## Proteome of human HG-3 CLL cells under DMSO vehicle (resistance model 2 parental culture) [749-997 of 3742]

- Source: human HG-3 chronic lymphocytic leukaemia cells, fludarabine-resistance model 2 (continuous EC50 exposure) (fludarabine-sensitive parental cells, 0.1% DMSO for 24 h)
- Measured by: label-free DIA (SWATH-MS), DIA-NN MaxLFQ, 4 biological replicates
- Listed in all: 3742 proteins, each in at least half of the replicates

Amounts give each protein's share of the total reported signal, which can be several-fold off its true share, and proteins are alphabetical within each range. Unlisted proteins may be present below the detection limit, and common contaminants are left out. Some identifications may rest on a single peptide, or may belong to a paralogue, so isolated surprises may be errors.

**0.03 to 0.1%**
ACSL1 (Long-chain-fatty-acid--CoA ligase 1); ALDH9A1 (4-trimethylaminobutyraldehyde dehydrogenase); ALYREF (THO complex subunit 4); ANXA7 (Annexin A7); AP3B1 (AP-3 complex subunit beta-1); ASNS (Asparagine synthetase [glutamine-hydrolyzing]); BTF3L4 (Transcription factor BTF3 homolog 4); CAPZA1 (F-actin-capping protein subunit alpha-1); CTSC (Dipeptidyl peptidase 1); DNAJB11 (DnaJ homolog subfamily B member 11); EIF4E (Eukaryotic translation initiation factor 4E); GLRX3 (Glutaredoxin-3); IDH1 (Isocitrate dehydrogenase [NADP] cytoplasmic); KCNAB2 (Voltage-gated potassium channel subunit beta-2); MACF1 (Microtubule-actin cross-linking factor 1, isoforms 1/2/3/4/5); NAA15 (N-alpha-acetyltransferase 15, NatA auxiliary subunit); NDUFAB1 (Acyl carrier protein, mitochondrial); NDUFB11 (NADH dehydrogenase [ubiquinone] 1 beta subcomplex subunit 11, mitochondrial); NDUFS3 (NADH dehydrogenase [ubiquinone] iron-sulfur protein 3, mitochondrial); NOC2L (Nucleolar complex protein 2 homolog); PFKL (ATP-dependent 6-phosphofructokinase, liver type); PSMG1 (Proteasome assembly chaperone 1).
RBM12 (RNA-binding protein 12); RO60 (RNA-binding protein RO60); RTRAF (RNA transcription, translation and transport factor protein); TOMM70 (Mitochondrial import receptor subunit TOM70); TUBA1C (Tubulin alpha-1C chain); WDR18 (WD repeat-containing protein 18); WDR77 (Methylosome protein WDR77); XRN2 (5'-3' exoribonuclease 2).

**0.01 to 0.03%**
ACAT2 (Acetyl-CoA acetyltransferase, cytosolic); ACTR2 (Actin-related protein 2); ADAR (Double-stranded RNA-specific adenosine deaminase); ADSL (Adenylosuccinate lyase); AFG3L2 (Mitochondrial inner membrane m-AAA protease component AFG3L2); AGK (Acylglycerol kinase, mitochondrial); AGPAT5 (1-acyl-sn-glycerol-3-phosphate acyltransferase epsilon); AGPS (Alkyldihydroxyacetonephosphate synthase, peroxisomal); AKAP8L (A-kinase anchor protein 8-like); ALOX5AP (Arachidonate 5-lipoxygenase-activating protein); ANP32E (Acidic leucine-rich nuclear phosphoprotein 32 family member E); ANXA11 (Annexin A11); ANXA4 (Annexin A4); AP1B1 (AP-1 complex subunit beta-1); AP1M1 (AP-1 complex subunit mu-1); AP2A1 (AP-2 complex subunit alpha-1); AP2M1 (AP-2 complex subunit mu); ARF6 (ADP-ribosylation factor 6); ARGLU1 (Arginine and glutamate-rich protein 1); ARL3 (ADP-ribosylation factor-like protein 3); ARL8B (ADP-ribosylation factor-like protein 8B); ARPP19 (cAMP-regulated phosphoprotein 19); ASMTL (Probable bifunctional dTTP/UTP pyrophosphatase/methyltransferase protein); BACC1 (BPTF-associated chromatin complex component 1); BDH1 (D-beta-hydroxybutyrate dehydrogenase, mitochondrial).
BOLA2 (BolA-like protein 2); CAPN1 (Calpain-1 catalytic subunit); CAT (Catalase); CCAR1 (Cell division cycle and apoptosis regulator protein 1); CD58 (Lymphocyte function-associated antigen 3); CD70 (CD70 antigen); CD74 (HLA class II histocompatibility antigen gamma chain); CDC5L (Cell division cycle 5-like protein); CDV3 (Protein CDV3 homolog); CHCHD3 (MICOS complex subunit MIC19); CHD4 (Chromodomain-helicase-DNA-binding protein 4); CHERP (Calcium homeostasis endoplasmic reticulum protein); CISD2 (CDGSH iron-sulfur domain-containing protein 2); CLUH (Clustered mitochondria protein homolog); COTL1 (Coactosin-like protein); COX6B1 (Cytochrome c oxidase subunit 6B1); CRIP1 (Cysteine-rich protein 1); CSTB (Cystatin-B); CSTF2 (Cleavage stimulation factor subunit 2); CYC1 (Cytochrome c1, heme protein, mitochondrial); DAD1 (Dolichyl-diphosphooligosaccharide--protein glycosyltransferase subunit DAD1); DCTN2 (Dynactin subunit 2); DCTN3 (Dynactin subunit 3); DDX27 (Probable ATP-dependent RNA helicase DDX27); DDX42 (ATP-dependent RNA helicase DDX42).
DDX47 (Probable ATP-dependent RNA helicase DDX47); DIAPH1 (Protein diaphanous homolog 1); DNAJA3 (DnaJ homolog subfamily A member 3, mitochondrial); DPP3 (Dipeptidyl peptidase 3); DRG2 (Developmentally-regulated GTP-binding protein 2); DSTN (Destrin); DTYMK (Thymidylate kinase); ECHS1 (Enoyl-CoA hydratase, mitochondrial); EIF2A (Eukaryotic translation initiation factor 2A); EIF2S2 (Eukaryotic translation initiation factor 2 subunit 2); EIF3D (Eukaryotic translation initiation factor 3 subunit D); EIF4G2 (Eukaryotic translation initiation factor 4 gamma 2); EIF5 (Eukaryotic translation initiation factor 5); ELAC2 (Zinc phosphodiesterase ELAC protein 2); ETF1 (Eukaryotic peptide chain release factor subunit 1); EXOSC6 (Exosome complex component MTR3); FAH (Fumarylacetoacetase); FDXR (NADPH:adrenodoxin oxidoreductase, mitochondrial); FLOT1 (Flotillin-1); FLOT2 (Flotillin-2); FNBP1 (Formin-binding protein 1); G3BP2 (Ras GTPase-activating protein-binding protein 2); GATM (Glycine amidinotransferase, mitochondrial); GLO1 (Lactoylglutathione lyase); GLRX5 (Glutaredoxin-related protein 5, mitochondrial).
GLUD1 (Glutamate dehydrogenase 1, mitochondrial); GNPNAT1 (Glucosamine 6-phosphate N-acetyltransferase); GRB7 (Growth factor receptor-bound protein 7); GRPEL1 (GrpE protein homolog 1, mitochondrial); GTF2I (General transcription factor II-I); HDLBP (Vigilin); HLA-A (HLA class I histocompatibility antigen, A alpha chain); HMGN5 (High mobility group nucleosome-binding domain-containing protein 5); HSD17B4 (Peroxisomal multifunctional enzyme type 2); HSPBP1 (Hsp70-binding protein 1); HUWE1 (E3 ubiquitin-protein ligase HUWE1); IDH2 (Isocitrate dehydrogenase [NADP], mitochondrial); IGHD (Immunoglobulin heavy constant delta); INPP5D (Phosphatidylinositol 3,4,5-trisphosphate 5-phosphatase 1); IPO4 (Importin-4); IPO7 (Importin-7); ITPR1 (Inositol 1,4,5-trisphosphate-gated calcium channel ITPR1); KPNA2 (Importin subunit alpha-1); LAMP1 (Lysosome-associated membrane glycoprotein 1); LARP1 (La-related protein 1); LETM1 (Mitochondrial proton/calcium exchanger protein); LMAN2 (Vesicular integral-membrane protein VIP36); LSM6 (U6 snRNA-associated Sm-like protein LSm6); LSP1 (Lymphocyte-specific protein 1); MARCKS (Myristoylated alanine-rich C-kinase substrate).
MINPP1 (Multiple inositol polyphosphate phosphatase 1); MLEC (Malectin); MRPL37 (Large ribosomal subunit protein mL37); MRPL39 (Large ribosomal subunit protein mL39); MRPS23 (Small ribosomal subunit protein mS23); MSH6 (DNA mismatch repair protein Msh6); MTA2 (Metastasis-associated protein MTA2); MTAP (S-methyl-5'-thioadenosine phosphorylase); MTREX (Exosome RNA helicase MTR4); MVP (Major vault protein); MX2 (Interferon-induced GTP-binding protein Mx2); MYG1 (MYG1 exonuclease); NAA10 (N-alpha-acetyltransferase 10); NAPRT (Nicotinate phosphoribosyltransferase); NAT10 (RNA cytidine acetyltransferase); NDUFA2 (NADH dehydrogenase [ubiquinone] 1 alpha subcomplex subunit 2); NDUFA5 (NADH dehydrogenase [ubiquinone] 1 alpha subcomplex subunit 5); NLN (Neurolysin, mitochondrial); NT5DC1 (5'-nucleotidase domain-containing protein 1); NUDT21 (Cleavage and polyadenylation specificity factor subunit 5); NUP214 (Nuclear pore complex protein Nup214); NUP93 (Nuclear pore complex protein Nup93); ODF2 (Outer dense fiber protein 2); OTUB1 (Ubiquitin thioesterase OTUB1); OXSR1 (Serine/threonine-protein kinase OSR1).
PACSIN2 (Protein kinase C and casein kinase substrate in neurons protein 2); PAFAH1B3 (Platelet-activating factor acetylhydrolase IB subunit alpha1); PCK2 (Phosphoenolpyruvate carboxykinase [GTP], mitochondrial); PCNP (PEST proteolytic signal-containing nuclear protein); PGM1 (Phosphoglucomutase-1); PGM2 (Phosphopentomutase); PLCG2 (1-phosphatidylinositol 4,5-bisphosphate phosphodiesterase gamma-2); PLPBP (Pyridoxal phosphate homeostasis protein); PNPT1 (Polyribonucleotide nucleotidyltransferase 1, mitochondrial); POLD1 (DNA polymerase delta catalytic subunit); POLR1D (DNA-directed RNA polymerases I and III subunit RPAC2); POLR2L (DNA-directed RNA polymerases I, II, and III subunit RPABC5); PPAT (Amidophosphoribosyltransferase); PPIF (Peptidyl-prolyl cis-trans isomerase F, mitochondrial); PPM1G (Protein phosphatase 1G); PPP1CC (Serine/threonine-protein phosphatase PP1-gamma catalytic subunit); PRPF31 (U4/U6 small nuclear ribonucleoprotein Prp31); PRPSAP2 (Phosphoribosyl pyrophosphate synthase-associated protein 2); PSMD1 (26S proteasome non-ATPase regulatory subunit 1); PSMD2 (26S proteasome non-ATPase regulatory subunit 2); PSMD9 (26S proteasome non-ATPase regulatory subunit 9); PSMG2 (Proteasome assembly chaperone 2); PTBP3 (Polypyrimidine tract-binding protein 3); PTPN1 (Tyrosine-protein phosphatase non-receptor type 1); RAB1A (Ras-related protein Rab-1A).
RAB21 (Ras-related protein Rab-21); RASAL3 (RAS protein activator like-3); RBBP9 (Serine hydrolase RBBP9); RCN1 (Reticulocalbin-1); RCSD1 (CapZ-interacting protein); RECQL (ATP-dependent DNA helicase Q1); RFC4 (Replication factor C subunit 4); RFC5 (Replication factor C subunit 5); RPA1 (Replication protein A 70 kDa DNA-binding subunit); RPA3 (Replication protein A 14 kDa subunit); RPL13A (Large ribosomal subunit protein uL13); RPL32 (Large ribosomal subunit protein eL32); RRP12 (RRP12-like protein); RSU1 (Ras suppressor protein 1); RTN4 (Reticulon-4); SACM1L (Phosphatidylinositol-3-phosphatase SAC1); SART3 (Spliceosome associated factor 3, U4/U6 recycling protein); SEC23B (Protein transport protein Sec23B); SEPTIN11 (Septin-11); SEPTIN2 (Septin-2); SERBP1 (SERPINE1 mRNA-binding protein 1); SF3A2 (Splicing factor 3A subunit 2); SH3GL1 (Endophilin-A2); SHARPIN (Sharpin); SLC25A13 (Electrogenic aspartate/glutamate antiporter SLC25A13, mitochondrial).
SMARCA5 (SWI/SNF-related matrix-associated actin-dependent regulator of chromatin subfamily A member 5); SMC1A (Structural maintenance of chromosomes protein 1A); SMU1 (WD40 repeat-containing protein SMU1); SNAP23 (Synaptosomal-associated protein 23); SNRPB2 (U2 small nuclear ribonucleoprotein B''); SNW1 (SNW domain-containing protein 1); SNX1 (Sorting nexin-1); SNX12 (Sorting nexin-12); SQOR (Sulfide:quinone oxidoreductase, mitochondrial); SRP9 (Signal recognition particle 9 kDa protein); SRPRA (Signal recognition particle receptor subunit alpha); SRSF5 (Serine/arginine-rich splicing factor 5); STOML2 (Stomatin-like protein 2, mitochondrial); TBCB (Tubulin-folding cofactor B); TCERG1 (Transcription elongation regulator 1); TCOF1 (Treacle protein); TIMM13 (Mitochondrial import inner membrane translocase subunit Tim13); TIPRL (TIP41-like protein); TMOD3 (Tropomodulin-3); TOMM34 (Mitochondrial import receptor subunit TOM34); TOMM5 (Mitochondrial import receptor subunit TOM5 homolog); TOR1AIP1 (Torsin-1A-interacting protein 1); TPD52 (Tumor protein D52); TPD52L2 (Tumor protein D54); TPP2 (Tripeptidyl-peptidase 2).
TRA2B (Transformer-2 protein homolog beta); TRIM4 (E3 ubiquitin-protein ligase TRIM4); TWF2 (Twinfilin-2); U2AF2 (Splicing factor U2AF 65 kDa subunit); UBE2I (SUMO-conjugating enzyme UBC9); UBR5 (E3 ubiquitin-protein ligase UBR5); UBXN1 (UBX domain-containing protein 1); UCHL5 (Ubiquitin carboxyl-terminal hydrolase isozyme L5); UFC1 (Ubiquitin-fold modifier-conjugating enzyme 1); UFD1 (Ubiquitin recognition factor in ER-associated degradation protein 1); UFL1 (E3 UFM1-protein ligase 1); UGP2 (UTP--glucose-1-phosphate uridylyltransferase); UMPS (Uridine 5'-monophosphate synthase); USP10 (Ubiquitin carboxyl-terminal hydrolase 10); USP7 (Ubiquitin carboxyl-terminal hydrolase 7); VCL (Vinculin); WDR3 (WD repeat-containing protein 3); XPO1 (Exportin-1); ZYX (Zyxin).